Neurospora crassa NCU02905 – 60S ribosomal protein L23

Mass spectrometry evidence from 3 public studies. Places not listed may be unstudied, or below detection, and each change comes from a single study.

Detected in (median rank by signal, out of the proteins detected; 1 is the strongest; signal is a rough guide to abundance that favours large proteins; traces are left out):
• cultured cells — rank 320 of 3200 (2 studies, 190 to 460)
• mycelium — rank 550 of 3600 (1 study)
• conidia — rank 700 of 3600 (1 study)